== Equus caballus NCKAP1 (Nck-associated protein 1) [A0A9L0S414] ==

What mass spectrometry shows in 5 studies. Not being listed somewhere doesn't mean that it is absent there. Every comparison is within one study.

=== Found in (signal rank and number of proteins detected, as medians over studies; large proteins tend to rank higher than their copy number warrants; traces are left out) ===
* articular cartilage — #1500 of 3000 (1 study)
* deep digital flexor tendon — #1800 of 3900 (1 study)
* myofibroblasts — #1700 of 3200 (1 study)
* right atrium — #2100 of 4800 (1 study)
* superficial digital flexor tendon — #2300 of 4600 (1 study)
* left atrium — #2100 of 3500 (2 studies, 1600 to 2500)
* left ventricle — #2400 of 4500 (1 study)
* common digital extensor tendon — #2200 of 3800 (1 study)
* right ventricle — #2400 of 4600 (1 study)